## Arabidopsis thaliana At1g05430 (Uncharacterized protein At1g05430) [AT1G05430]

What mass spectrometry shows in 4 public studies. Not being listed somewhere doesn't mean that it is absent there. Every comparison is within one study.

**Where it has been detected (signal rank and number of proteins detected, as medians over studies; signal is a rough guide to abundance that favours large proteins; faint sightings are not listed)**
root: no. 4200 of 7800 (2 studies, 3700 to 4700)

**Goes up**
ciaf1-1 mutant vs wild type Col-0 [leaves of mature rosette of Arabidopsis thaliana]: 1.3-fold (n=2)

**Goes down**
nitrogen starvation vs control with nitrogen, in atg5 knockout [Arabidopsis thaliana plants]: 3-fold (n=4)